At2g04740 (BTB/POZ domain-containing protein At2g04740), Arabidopsis thaliana

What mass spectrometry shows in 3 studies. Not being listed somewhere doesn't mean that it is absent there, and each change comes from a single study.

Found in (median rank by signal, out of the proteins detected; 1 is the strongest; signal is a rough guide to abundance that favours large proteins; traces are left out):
  seedling  rank 3000 of 5800 (1 study)
  cell suspension culture  rank 3300 of 4800 (1 study)
  seed  rank 5400 of 7800 (1 study)